**Vitis vinifera Single-stranded DNA-binding protein WHY1, chloroplastic (VIT_01s0026g01720)**

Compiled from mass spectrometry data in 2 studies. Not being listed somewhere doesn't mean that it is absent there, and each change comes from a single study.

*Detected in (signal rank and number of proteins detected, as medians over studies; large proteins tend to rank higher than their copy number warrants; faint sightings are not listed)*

• young leaf (Vitis vinifera with Grapevine red blotch virus) | #410 of 2400 (1 study)
• young leaf | #440 of 2400 (1 study)
• leaf | #1700 of 2900 (1 study)
• leaf (Vitis vinifera with Grapevine red blotch virus) | #1800 of 3000 (1 study)

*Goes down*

• berry mesocarp of Niagara Rosada grapevine; veraison vs pre-veraison: 4.4-fold (n=3)
• berry mesocarp of Niagara Rosada grapevine; post-veraison vs pre-veraison: 4.6-fold (n=3)